**Chlorocebus sabaeus UTP18, UTP18 small subunit processome component [A0A0D9QZP3]**

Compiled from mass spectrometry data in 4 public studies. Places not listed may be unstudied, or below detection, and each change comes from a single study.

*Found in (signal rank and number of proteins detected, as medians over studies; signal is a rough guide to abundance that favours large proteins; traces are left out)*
COS-7 cells — no. 1900 of 7900 (1 study)
Vero E6 cells (Chlorocebus sabaeus with Severe acute respiratory syndrome coronavirus 2) — no. 2200 of 4400 (3 studies, 2100 to 2700)
Vero E6 cells — no. 2600 of 5100 (2 studies, 2400 to 2800)